DIS3, DIS3 homolog, exosome endoribonuclease and 3-5 exoribonuclease, Chlorocebus sabaeus

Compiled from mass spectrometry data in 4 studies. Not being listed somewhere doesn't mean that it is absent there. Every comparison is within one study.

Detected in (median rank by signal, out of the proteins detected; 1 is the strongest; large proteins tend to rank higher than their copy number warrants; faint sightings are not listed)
Vero E6 cells  #840 of 5100 (2 studies, 720 to 960)
Vero E6 cells (Chlorocebus sabaeus with Severe acute respiratory syndrome coronavirus 2)  #830 of 4400 (3 studies, 750 to 1200)
COS-7 cells  #1800 of 7900 (1 study)